# ICAM3 (Intercellular adhesion molecule 3), Homo sapiens

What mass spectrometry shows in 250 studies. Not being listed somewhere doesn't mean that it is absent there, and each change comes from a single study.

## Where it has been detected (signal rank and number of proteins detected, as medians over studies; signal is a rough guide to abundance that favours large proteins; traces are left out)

* blood neutrophils [no. 200 of 3500 (10 studies, middle half 110 to 260)]
* SKM-1 cells [no. 330 of 6000 (1 study)]
* neutrophils [no. 310 of 2900 (5 studies, 150 to 750)]
* white blood cells [no. 280 of 2100 (2 studies, 240 to 310)]
* chronic lymphocytic leukemia cells [no. 440 of 3800 (3 studies, 140 to 1100)]
* kidney cortex [no. 290 of 960 (1 study)]
* ME-1 cells [no. 700 of 5800 (1 study)]
* CD8+ CAR-T cells [no. 790 of 6400 (1 study)]
* AML cells [no. 750 of 5400 (2 studies, 360 to 1100)]
* intestine [no. 570 of 2600 (1 study)]
* gingival crevicular fluid (Homo sapiens with microbial community) [no. 580 of 2500 (1 study)]
* RPMI-8226 cells [no. 820 of 4900 (3 studies, 360 to 1300)]
* leukocytes [no. 360 of 880 (1 study)]
* MUTZ-3 cells [no. 790 of 4200 (1 study)]
* CD8+ T cell clones [no. 670 of 2800 (1 study)]
* bone marrow [no. 780 of 3800 (2 studies, 730 to 840)]
* SD-1 cells [no. 960 of 5700 (1 study)]
* blood serum [no. 300 of 520 (1 study)]
* AML blasts [no. 1000 of 5800 (2 studies, 760 to 1200)]
* CD4+ CAR-T cells [no. 990 of 5100 (1 study)]
* CD4+ T cells [no. 1000 of 5200 (4 studies, 660 to 1200)]
* uterine fluid [no. 690 of 2400 (1 study)]
* iPSC-derived microglia [no. 1200 of 6700 (2 studies, 340 to 2000)]
* MM.1S cells [no. 1100 of 5600 (8 studies, middle half 570 to 1900)]
* monocytes [no. 800 of 3000 (3 studies, 420 to 960)]
* KG-1a cells [no. 1200 of 6000 (1 study)]
* gastric tumor tissue immune cells [no. 620 of 1600 (1 study)]
* CD8+ T cells [no. 780 of 2600 (3 studies, 490 to 1100)]
* low-density neutrophils [no. 880 of 3200 (1 study)]
* blood plasma [no. 390 of 650 (6 studies, 94 to 680)]
* LOUCY cells [no. 950 of 3600 (1 study)]
* peripheral blood leukemia cells [no. 1200 of 5600 (3 studies, 1200 to 1500)]
* KG-1 cells [no. 1200 of 6000 (1 study)]
* CD3+ T cells [no. 890 of 3100 (1 study)]
* mobilized peripheral blood CD34+ cells [no. 1500 of 8300 (1 study)]
* leukemic stem/progenitor cells [no. 1400 of 7800 (1 study)]
* spleen [no. 910 of 3200 (1 study)]
* peripheral blood AML blasts [no. 1200 of 5500 (1 study)]
* red blood cells [no. 380 of 550 (1 study)]
* regulatory T cells [no. 910 of 3100 (1 study)]
* vertebra [no. 1200 of 5700 (1 study)]
* CD4+CCR6+ T cells [no. 1200 of 5000 (1 study)]
* bronchoalveolar lavage fluid [no. 970 of 3300 (2 studies, 700 to 1200)]
* naive B cells [no. 980 of 3300 (2 studies, 700 to 1300)]
* skull [no. 1200 of 5100 (1 study)]
* NB4 cells [no. 1200 of 4900 (2 studies, 740 to 1700)]
* PLB-985 cells [no. 1400 of 5900 (1 study)]
* drain fluid [no. 690 of 1500 (1 study)]
* blood [no. 1100 of 3400 (1 study)]
* T2 cells [no. 1300 of 4700 (1 study)]
* Burkitt lymphoma tumor [no. 1300 of 4900 (1 study)]
* HMy2.C1R cells [no. 1700 of 7700 (1 study)]
* memory T cells [no. 1400 of 5500 (1 study)]
* peripheral blood leukocytes [no. 1200 of 4100 (1 study)]
* surgical drain fluid [no. 820 of 1700 (1 study)]
* umbilical cord blood [no. 940 of 2200 (1 study)]
* peripheral blood mononuclear cells [no. 1600 of 5900 (5 studies, 230 to 2500)]
* conventional CD4+ T cells [no. 1100 of 3000 (1 study)]
* saliva [no. 680 of 1000 (3 studies, 410 to 790)]
* sputum [no. 1100 of 2600 (1 study)]
* OPM-2 cells [no. 1900 of 8100 (1 study)]
* PEER cells [no. 1300 of 3400 (1 study)]
* LP-1 cells [no. 2000 of 8100 (1 study)]
* KBM-7 cells [no. 1900 of 7500 (1 study)]
* HL-60 cells [no. 1600 of 5500 (4 studies, 1000 to 3200)]
* pelvis [no. 1700 of 5400 (1 study)]
* T cells [no. 1400 of 3700 (7 studies, 550 to 1900)]
* MOLM-13 cells [no. 1700 of 4800 (4 studies, 1100 to 2500)]
* induced regulatory T cells [no. 1400 of 3500 (1 study)]
* EOL-1 cells [no. 1900 of 5900 (1 study)]
* Jurkat cells [no. 2100 of 7100 (10 studies, middle half 1400 to 2700)]
* Kasumi-1 cells [no. 1800 of 5200 (2 studies, 1100 to 2500)]
* UT-7 cells [no. 1900 of 5900 (1 study)]
* synovial fibroblasts [no. 1200 of 2200 (1 study)]
* activated CD4+ T cells [no. 1500 of 3400 (1 study)]
* naive T cells [no. 1900 of 5400 (1 study)]
* bone marrow plasma cells [no. 1800 of 4900 (2 studies)]
* B cells [no. 1700 of 4400 (2 studies, 620 to 2800)]
* colorectal tumor [no. 2400 of 8000 (2 studies, 1400 to 3300)]
* tonsil [no. 1900 of 5000 (1 study)]
* CD34+ hematopoietic stem/progenitor cells [no. 2300 of 7000 (1 study)]
* occipital artery [no. 1800 of 4200 (1 study)]
* urine [no. 1300 of 2300 (4 studies, 1100 to 1700)]
* lymphoblastoid cells [no. 1700 of 3600 (2 studies, 1200 to 2100)]
* TEX cells [no. 2300 of 6800 (1 study)]
* JJN-3 cells [no. 2600 of 8400 (1 study)]
* colorectal adenoma [no. 2200 of 6300 (2 studies, 1800 to 2600)]
* monocyte-derived dendritic cells [no. 1300 of 2100 (1 study)]
* colon [no. 1900 of 4800 (3 studies, 1200 to 2800)]
* thrombus [no. 1200 of 1800 (2 studies, 840 to 1500)]
* T-ALL cells [no. 2400 of 7500 (1 study)]
* monocyte-derived mature dendritic cells [no. 1800 of 3900 (1 study)]
* MOLT-16 cells [no. 1700 of 3400 (1 study)]
* monocyte-derived mature dendritic cells (Homo sapiens with Human alphaherpesvirus 2) [no. 1800 of 3900 (1 study)]
* thymus [no. 1600 of 3100 (1 study)]
* liver metastasis [no. 2500 of 7000 (1 study)]
* monocyte-derived mature dendritic cells (Homo sapiens with Human alphaherpesvirus 1) [no. 1900 of 3900 (1 study)]
* bile duct [no. 2100 of 4600 (1 study)]
* THP-1 cells [no. 2400 of 6100 (6 studies, 720 to 3700)]
* CD34+ bone marrow cells [no. 2000 of 4100 (1 study)]
* Ramos cells [no. 2100 of 4500 (5 studies, 1400 to 3600)]
* RC-K8 cells [no. 2800 of 7800 (1 study)]
* Mono-Mac-6 cells [no. 2500 of 6000 (1 study)]
* MM6 cells [no. 2500 of 5900 (1 study)]
* monocyte-derived macrophages [no. 2300 of 5000 (6 studies, 770 to 3900)]
* SET-2 cells [no. 2500 of 5900 (1 study)]
* bone marrow leukemic blasts [no. 1500 of 2200 (1 study)]
* mature monocyte-derived dendritic cells (Homo sapiens with human herpesvirus 2) [no. 2000 of 3800 (1 study)]
* CCRF-CEM cells [no. 2000 of 3600 (1 study)]
* jejunal mucosa [no. 2700 of 6400 (1 study)]
* OCI-Ly1 cells [no. 3000 of 7900 (1 study)]
* acute myeloid leukemia cells [no. 2200 of 4300 (1 study)]
* lung tumor [no. 2800 of 6800 (2 studies, 2300 to 3400)]
* nasal mucosa [no. 2200 of 4000 (1 study)]
* skin [no. 2400 of 4700 (3 studies, 2300 to 2900)]
* liver [no. 2700 of 5800 (2 studies, 1600 to 3700)]
* skin-derived mast cells [no. 2300 of 4100 (1 study)]
* intermediate monocytes [no. 2300 of 4100 (1 study)]
* head and neck squamous cell carcinoma tumor [no. 3500 of 9200 (1 study)]
* mature monocyte-derived dendritic cells [no. 2300 of 3800 (1 study)]
* breast tumor [no. 2800 of 5800 (2 studies, 1500 to 4100)]
* lung [no. 3200 of 7300 (4 studies, 1600 to 4100)]
* U937 cells [no. 2800 of 5800 (5 studies, 2300 to 3400)]
* pelvis bone marrow [no. 2800 of 5500 (1 study)]
* HSB-2 cells [no. 2200 of 3300 (1 study)]
* JeKo-1 cells [no. 2900 of 5500 (1 study)]
* MOLT-4 cells [no. 3000 of 5600 (2 studies, 2800 to 3200)]
* MV4-11 cells [no. 3300 of 6700 (5 studies, 640 to 4300)]
* jejunal enterocytes [no. 3200 of 6200 (1 study)]
* mature monocyte-derived dendritic cells (Homo sapiens with human herpesvirus 1) [no. 2500 of 3800 (1 study)]
* cultured cancer cells [no. 3700 of 8300 (1 study)]
* melanoma [no. 3200 of 6100 (2 studies, 2400 to 3900)]
* thoracic aorta [no. 3400 of 6800 (1 study)]
* craniopharyngioma [no. 3100 of 5300 (1 study)]
* U1 cells (Homo sapiens with Human immunodeficiency virus 1) [no. 3400 of 6400 (1 study)]
* oral squamous cell carcinoma [no. 2900 of 4600 (1 study)]
* lymphoma cell lines [no. 4200 of 9100 (1 study)]
* temporal artery [no. 2800 of 4200 (1 study)]
* carotid atherosclerotic plaque [no. 2900 of 4400 (1 study)]
* PL-21 cells [no. 3500 of 5700 (1 study)]
* vertebra bone marrow [no. 3500 of 5400 (1 study)]
* breast [no. 4200 of 7300 (1 study)]
* iPSC-derived cardiomyocytes [no. 5200 of 11000 (1 study)]
* metastatic pancreatic ductal adenocarcinoma tumor [no. 4200 of 7000 (1 study)]
* microglia [no. 4500 of 7200 (1 study)]
* OCI-AML2 cells [no. 4200 of 6100 (1 study)]
* embryonic stem cells [no. 5000 of 7200 (3 studies, 4400 to 5900)]
* induced pluripotent stem cells [no. 5600 of 8700 (2 studies, 5400 to 5800)]
* ovarian tumor [no. 5900 of 8900 (1 study)]
* NCI-H929 cells [no. 5800 of 8500 (1 study)]
* iPSC-derived macrophages [no. 6200 of 9100 (1 study)]

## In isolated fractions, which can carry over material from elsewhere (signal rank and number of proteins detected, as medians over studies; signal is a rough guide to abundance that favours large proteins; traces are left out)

* MM.1S cells, cell surface [no. 8 of 2900 (1 study)]
* plasma cells, cell surface [no. 11 of 3500 (1 study)]
* CD138+ myeloma plasma cells, cell surface [no. 7 of 510 (1 study)]
* L363 cells, cell surface [no. 20 of 3000 (1 study)]
* CD4+ T cells, cell surface [no. 10 of 420 (1 study)]
* BJAB cells, cell surface [no. 15 of 940 (1 study)]
* RPMI 8226 cells, cell surface [no. 26 of 2900 (2 studies, 19 to 34)]
* CD14+ monocytes, cell surface [no. 12 of 500 (1 study)]
* B cells, cell surface [no. 12 of 380 (1 study)]
* myeloma cell lines, cell surface [no. 18 of 850 (1 study)]
* B cells, cell surface (Homo sapiens with Human gammaherpesvirus 4) [no. 15 of 410 (1 study)]
* EBV B lymphoblastoid cells, cell surface [no. 52 of 2700 (1 study)]
* monocytes, cell surface [no. 23 of 500 (1 study)]
* KOPN-8 cells, cell surface [no. 52 of 2100 (1 study)]
* TOM-1 cells, cell surface [no. 64 of 2300 (1 study)]
* PLB-985 cells, extracellular vesicles [no. 52 of 1500 (1 study)]
* SEM cells, cell surface [no. 69 of 2400 (1 study)]
* PLB-985 cells, extracellular vesicles (Homo sapiens with Aspergillus fumigatus) [no. 58 of 1500 (1 study)]
* B-ALL cell lines, cell surface [no. 44 of 750 (1 study)]
* A3.01 cells, extracellular vesicles [no. 55 of 770 (1 study)]
* ARH-77 cells, cell surface [no. 100 of 2500 (1 study)]
* BEL-1 cells, cell surface [no. 100 of 2300 (1 study)]
* BV-173 cells, cell surface [no. 130 of 2500 (1 study)]
* myeloma plasma cells, cell surface [no. 120 of 2000 (1 study)]
* natural killer cells, extracellular vesicles [no. 83 of 700 (1 study)]
* C91/PL cells, virions (Homo sapiens with Human T-lymphotropic virus 1) [no. 170 of 2100 (1 study)]
* CD8+ T cells, extracellular vesicles [no. 93 of 580 (1 study)]
* blood plasma, perchloric acid-soluble fraction [no. 100 of 660 (1 study)]
* regulatory T cells, extracellular vesicles [no. 120 of 840 (1 study)]
* CD4+ T cells, extracellular vesicles [no. 130 of 1000 (1 study)]
* REH cells, cell surface [no. 220 of 2300 (1 study)]
* RS4;11 cells, cell surface [no. 270 of 2600 (1 study)]
* neutrophils, neutrophil extracellular traps [no. 170 of 640 (1 study)]
* blood plasma, depleted of abundant proteins [no. 260 of 1300 (6 studies, 50 to 640)]
* saliva, extracellular vesicles [no. 240 of 1100 (1 study)]
* MT-2 cells, extracellular vesicles (Homo sapiens with human T-lymphotropic virus 1) [no. 170 of 570 (1 study)]
* monocyte-derived macrophages, cell surface [no. 220 of 890 (1 study)]
* MOLM-14 cells, extracellular vesicles [no. 390 of 2800 (1 study)]
* primary NK cells, extracellular vesicles [no. 380 of 1700 (1 study)]
* Jurkat cells, extracellular vesicles [no. 520 of 3100 (2 studies, 470 to 560)]
* AMO-1 cells, cell surface [no. 510 of 2400 (2 studies, 420 to 600)]
* KG-1a cells, SMA-resistant membranes [no. 560 of 2700 (1 study)]
* appendix, lysosome-enriched fraction [no. 510 of 2100 (1 study)]
* lung, extracellular vesicles [no. 550 of 1800 (1 study)]

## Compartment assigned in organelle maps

* plasma membrane [THP-1 cells]

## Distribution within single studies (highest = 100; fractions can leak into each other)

* haematopoietic and lymphoid cancer cell lines 100, pleura cancer cell lines 10, biliary tract cancer cell lines 7, pancreas cancer cell lines 6, down to thyroid cancer cells 3
* Kupffer cells 100, liver sinusoidal endothelial cells 1
* TOM-1 cells cell surface 100, SEM cells cell surface 90, KOPN-8 cells cell surface 76, EBV B lymphoblastoid cells cell surface 75, down to RS4;11 cells cell surface 12
* SKM-1 cells 100, MM1 cells 58, ME-1 cells 49, SD-1 cells 33, down to ML-2 cells 1
* TALL-104 cells 100, PEER cells 78, CCRF-SB cells 62, COG-LL-355h cells 60, down to NALM-6 cells 13
* stromal vascular fraction 100
* Jurkat cells 100
* U266 cells extracellular vesicles 100, MM.1S cells extracellular vesicles 79
* Jurkat cells 100, RKO cells 4
* NOMO-1 cells 100, MOLM-16 cells 7

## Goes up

* 7 days storage vs immediate processing, citrate tube [large extracellular vesicles isolated from blood plasma of healthy adults]: 16-fold (n=3)
* tazemetostat vs DMSO, wild-type HIV-1 infection [human CD4+ T cells infected in vitro with wild-type HIV-1]: 1.5-fold (n=6)
* TWS119 (7 µmol/L) vs DMSO [chronically stimulated human primary CD8+ T cells expanded in culture]: 1.6-fold (n=3)
* development group (neonates and infants) vs children and adults [brain microvessels isolated from post-mortem human cortex]: 4-fold (n=10)
* subarachnoid hemorrhage vs control [cerebrospinal fluid from human patients]: 1.6-fold (n=4)
* inflamed Crohn's disease vs non-IBD control [colon mucosa from surgical resections of humans]: 2.6-fold (n=8)
* iPSC 201B7 vs parental dermal fibroblasts [human induced pluripotent stem cells 201B7 vs human dermal fibroblasts HDF1388 in culture]: quantified only in iPSC (n=3)
* Crohn's disease vs healthy control [intestinal biopsies (ileum or colon) from newly diagnosed, treatment-naive patients and healthy controls]: 1.5-fold (n=67)
* hepatocellular carcinoma tumor vs adjacent non-tumorous liver [immune cell-depleted cell pellets (tumor, hepatocyte and stromal cells) from liver tissue of patients with hepatocellular carcinoma]: 2.7-fold (n=29)
* 10 nM crenolanib plus 50 nM HPI-1 vs DMSO control [extracellular vesicles secreted by human MOLM-14 acute myeloid leukemia cells]: 1.4-fold (n=3)
* EZH2 inhibitor vs DMSO [human OCI-Ly18 diffuse large B cell lymphoma cells]: 2.2-fold (n=4)
* DOT1L inhibitor plus EZH2 inhibitor vs DMSO [human OCI-Ly18 diffuse large B cell lymphoma cells]: 5.6-fold (n=4)
* 2 days after wounding vs 1 day after wounding [full-thickness skin biopsies from leg wounds of healthy older adults]: 2.3-fold (n=14)
* 7 days after wounding vs 1 day after wounding [full-thickness skin biopsies from leg wounds of healthy older adults]: 1.4-fold (n=14)
* periprosthetic joint infection vs non-infectious arthroplasty failure [sonicate fluid from arthroplasty components removed at revision surgery from people]: 3-fold (n=24)
* elexacaftor/tezacaftor/ivacaftor therapy (3 months) vs before therapy, in cystic fibrosis [sputum of adults and adolescents]: 1.7-fold (n=33)
* Semliki Forest virus infection vs mock [human THP-1 cells]: 3.2-fold (n=4)
* PMA-differentiated M0 macrophages vs undifferentiated THP-1 monocytes [PMA-differentiated human THP-1 macrophages vs human THP-1 cells]: 9.3-fold (n=3)
* DON vs untreated [human U937 promonocytic cells]: 1.3-fold (n=3)

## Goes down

* EBV infection (2 days) vs uninfected [primary B cells isolated from human peripheral blood and cultured]: 1.5-fold (n=3)
* EBV infection (4 days) vs uninfected [primary B cells isolated from human peripheral blood and cultured]: 2.1-fold (n=3)
* EBV infection (7 days) vs uninfected [primary B cells isolated from human peripheral blood and cultured]: 2.1-fold (n=3)
* EBV infection (14 days) vs uninfected [primary B cells isolated from human peripheral blood and cultured]: 1.7-fold (n=3)
* EBV infection (28 days) vs uninfected [primary B cells isolated from human peripheral blood and cultured]: 1.6-fold (n=3)
* embryoid body differentiation vs undifferentiated stem cells [embryoid bodies differentiated from human H9 embryonic stem cells vs human H9 embryonic stem cells]: 1.8-fold (n=3)
* embryoid body differentiation vs undifferentiated stem cells [embryoid bodies differentiated from human HS980 embryonic stem cells vs human HS980 embryonic stem cells]: 1.7-fold (n=3)
* late basophilic stage vs proerythroblast/early basophilic stage [FACS-sorted erythroid cells from in vitro differentiation of human CD34+ hematopoietic stem and progenitor cells]: 1.7-fold (n=4)
* hepatocellular carcinoma vs intrahepatic cholangiocarcinoma on normal liver [fresh-frozen tumour tissue from patients with liver or bile duct cancers]: 2.9-fold (n=6)
* M1 macrophages vs monocytes [monocyte-derived myeloid cells from healthy human blood donors vs monocytes from healthy human blood donors]: 5.4-fold (n=3)
* M2 macrophages vs monocytes [monocyte-derived myeloid cells from healthy human blood donors vs monocytes from healthy human blood donors]: 7.9-fold (n=3)
* PAR2 agonist AC 264613 (100 µM, 3 h) vs untreated [neutrophil extracellular traps released by human blood neutrophils]: 4.1-fold (n=3)
* 2% DMSO vs N2B27 medium without DMSO [human naive pluripotent stem cells differentiated in 2D culture toward trophectoderm]: 3.2-fold

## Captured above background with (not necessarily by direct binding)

* galectin-9 IP vs isotype IgG IP [anti-galectin-9 immunoprecipitates from human monocyte-derived dendritic cells vs anti-IgG isotype control immunoprecipitates from human monocyte-derived dendritic cells]: quantified only in Gal9 IP (n=3)

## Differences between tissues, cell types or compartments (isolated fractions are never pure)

* extracellular vesicles vs neat plasma [Homo sapiens blood plasma]: 11-fold lower (n=2, technical repeats)
* immune-enriched vs tumor-enriched cellular neighborhood [archival FFPE triple-negative breast cancer tissue, laser-microdissected cellular neighborhoods]: 6.4-fold higher (n=4)
* membrane/organelle fraction vs cytosol, resting cells [Homo sapiens CD4+ T cells]: 2.8-fold higher (n=3)
* 30,000 g pellet vs 10,000 g pellet [extracellular vesicles from conditioned medium of human Jurkat cells]: 2.3-fold higher (n=3)
* 100,000 g pellet vs 10,000 g pellet [extracellular vesicles from conditioned medium of human Jurkat cells]: 2.7-fold higher (n=3)
* low-density vs normal-density neutrophils, both from G-CSF-treated donors [Homo sapiens]: 3.2-fold lower (n=6)
* low-density vs normal-density neutrophils, both after surgery [Homo sapiens]: 3.4-fold lower (n=4)
* monocytes vs CD8+ T cells [Homo sapiens]: 2.3-fold higher (n=4)
* RS4;11 B-ALL cells vs EBV B lymphoblastoid cells [Homo sapiens cell surface]: 6.1-fold lower (n=3)
* whole adipose tissue vs stromal vascular fraction [Homo sapiens]: quantified only in Stromal vascular fraction (n=7)